**LOC547725 Branched-chain-amino-acid aminotransferase-like protein 1, Glycine max**

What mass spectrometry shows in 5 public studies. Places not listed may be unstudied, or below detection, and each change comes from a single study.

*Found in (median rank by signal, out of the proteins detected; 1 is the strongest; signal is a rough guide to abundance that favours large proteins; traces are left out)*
  alternative protein food [rank 410 of 4300 (1 study)]
  tofu [rank 370 of 1300 (1 study)]
  miso (microbial community with Glycine max) [rank 380 of 1200 (1 study)]
  tempeh (microbial community with Glycine max) [rank 380 of 1100 (1 study)]
  root [rank 1100 of 5500 (1 study)]
  seed [rank 930 of 3500 (1 study)]
  leaf [rank 2000 of 7200 (1 study)]